# 1-aminocyclopropane-1-carboxylate oxidase homolog 12 (At5g59540) in Arabidopsis thaliana

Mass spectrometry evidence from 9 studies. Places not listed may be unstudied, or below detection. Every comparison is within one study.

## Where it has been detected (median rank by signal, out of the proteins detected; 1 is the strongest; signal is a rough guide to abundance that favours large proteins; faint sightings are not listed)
- seedling: no. 2700 of 6200 (4 studies, 890 to 4000)
- whole plant: no. 3400 of 7500 (2 studies, 3200 to 3600)
- shoot: no. 3100 of 5300 (2 studies, 2900 to 3400)

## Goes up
- nitrogen starvation vs control with nitrogen [Arabidopsis thaliana Col-0 plants]: 8.5× (n=4)
- nitrogen starvation vs control with nitrogen, in atg7 knockout [Arabidopsis thaliana plants]: 11× (n=4)
- nitrogen starvation vs control with nitrogen, in atg8 nine-gene mutant [Arabidopsis thaliana plants]: 25× (n=4)